Ribonuclease T2 (RNASET2), Sus scrofa

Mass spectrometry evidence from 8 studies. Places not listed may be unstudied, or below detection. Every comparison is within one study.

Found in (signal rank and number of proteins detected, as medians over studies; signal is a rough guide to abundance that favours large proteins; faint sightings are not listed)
* cerebrospinal fluid; no. 220 of 740 (1 study)
* liver; no. 1400 of 5600 (1 study)
* airway leukocytes; no. 1000 of 2400 (1 study)
* lung lower lobe; no. 1800 of 3200 (1 study)
* lung; no. 2700 of 6100 (1 study)
* lung upper lobe; no. 1900 of 2900 (1 study)
* pancreatic ductal organoids; no. 3400 of 8300 (1 study)
* lung; no. 2900 of 4600 (1 study)

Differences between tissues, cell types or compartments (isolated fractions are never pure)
* jejunum vs proximal colon [gastrointestinal mucus of adult pig]: 1.4x lower (n=3)